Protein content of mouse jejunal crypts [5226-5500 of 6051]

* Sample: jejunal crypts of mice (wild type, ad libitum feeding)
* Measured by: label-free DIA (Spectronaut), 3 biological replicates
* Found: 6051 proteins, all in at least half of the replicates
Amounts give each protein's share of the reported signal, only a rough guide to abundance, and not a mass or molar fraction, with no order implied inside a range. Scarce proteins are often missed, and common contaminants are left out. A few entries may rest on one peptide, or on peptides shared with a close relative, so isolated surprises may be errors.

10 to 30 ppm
* Abitram
* Ablim1
* Acp2
* Adck5
* Agmo
* Agt
* Ahsa2
* Akr1b8
* Alg1
* Anapc5
* Ankrd44
* Anln
* Arsa
* Atp11c
* Bmal1
* Brwd3
* Bst1
* Ccnt1
* Cdc42bpg
* Cdc42se1
* Cdca5
* Cftr
* Chd2
* Cks1b
* Clip1
* Clu
* Commd1
* Ctbs
* Cyp3a25
* Ddah1
* Ddx24
* Ddx52
* Dgka
* Dhx33
* Dhx40
* Dip2b
* Dock10
* Dohh
* Dpcd
* Dph1
* Efemp1
* Efnb2
* Epha1
* Espn
* Evl
* Evpl
* Exd2
* Exoc6b
* Fhip2b
* Fmnl1
* Fn1
* Fnbp1
* Gan
* Gdpd2
* Gmeb1
* Gprin3
* Gpt2
* Gtf2h2
* Gtf3c2
* Gtpbp6
* Hdac6
* Hpx
* Ifit1
* Igh-VJ558
* Ing4/Ing5
* Inpp4a
* Kank2
* Kcmf1
* Kct2
* Kdm6a
* Lsm1
* Map2k7
* Marveld2
* Maz
* Med31
* Men1
* Mfsd6
* Mlx
* Morf4l1
* Mrs2
* Mtf2
* Mtmr10
* Mtrf1
* Naa11
* Nedd1
* Nfatc2ip
* Nfkb2
* Nkiras2
* Nudt13
* Nudt4
* Nudt9
* Oasl1
* Ogn
* Orai1
* P01662 – Ig kappa chain V-III region ABPC 22/PC 9245
* P18525 – Ig heavy chain V region 5-84
* Paip1
* Pank3
* Pbld1
* Pfkm
* Pigl
* Pla2g12a
* Pld2
* Polr2f
* Polr3c
* Polr3f
* Prepl
* Prkdc
* Ptcd1
* Ptp4a1
* Rabgap1l
* Raf1
* Rlim
* Rpp25l
* Rtkn
* Rxrb
* Scaf1
* Scamp5
* Scoc
* Sdhaf4
* Serf2
* Serpina1b
* Sh2b1
* Skap2
* Slc25a42
* Slc27a1
* Slc2a1
* Slc36a1
* Slc6a8
* Slc7a6
* Slc7a6os
* Snupn
* Stat6
* Stk16
* Synpo
* Taf5l
* Tarbp2
* Tasor2
* Tbcel
* Tcf25
* Tep1
* Tex30
* Tlcd3a
* Tm2d2
* Tm6sf2
* Tmem129
* Tmem45b
* Tnfaip8l2
* Tnk1
* Tnpo2
* Tprg1l
* Trappc5
* Trmt11
* Tsc22d4
* Tspan14
* Tspan3
* Tut1
* Usf1
* Vgll4
* Washc4
* Wdr37
* Wdr76
* Znf280c
* Znfx1

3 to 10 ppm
* Abhd5
* Adap2
* Akap10
* Aldh1a2
* Arhgef12
* Arhgef2
* Arl15
* Atf7
* B4galt3
* Bad
* Camk2g
* Capn5
* Cep170b
* Clcn2
* Clp1
* Cnst
* Cubn
* Custos
* Cxxc1
* Ddr1
* Dnajb4
* Eef2k
* Efna1
* Exoc6
* Fam185a
* Fbxo3
* Fchsd2
* Fhip2a
* Fn3krp
* Fpgs
* Galc
* Gbe1
* Gde1
* Gramd1c
* Hebp1
* Hmbox1
* Hmg20a
* Idua
* Inpp1
* Ints12
* Kalrn
* Lck
* Lcor
* Lnx1
* Lpin3
* Lrrc8d
* Mea1
* Med15
* Med4
* Melk
* Mkln1
* Mob3b
* Mphosph8
* Mppe1
* Mt1
* Mtg1
* Naip1
* Nom1
* Npc1
* Npl
* Nxt1
* Pag1
* Pex16
* Pla2g10
* Plb1
* Ppfibp2
* Q8K039 – Uncharacterized protein KIAA1143 homolog
* Q8R3Y5 – Uncharacterized protein C19orf47 homolog
* Rad18
* Ralgps2
* Rbms2
* Rbp7
* Reep5
* Rictor
* Rmnd5a
* Rspry1
* Rsrc1
* Rwdd2b
* Sap30
* Sde2
* Sh3gl2
* Sil1
* Slc34a2
* Slc38a1
* Slc39a5
* Smg6
* Smim8
* Smpdl3b
* Smtn
* Smyd2
* Spc24
* Taf5
* Tfb1m
* Thap11
* Them6
* Thg1l
* Tlr3
* Tmco3
* Tmem253
* Tmem87b
* Tom1l1
* Traf4
* Trim65
* Ube2j2
* Ube2s
* Ube4b
* Urm1
* Vps33a
* Vps51
* Washc5
* Zdhhc5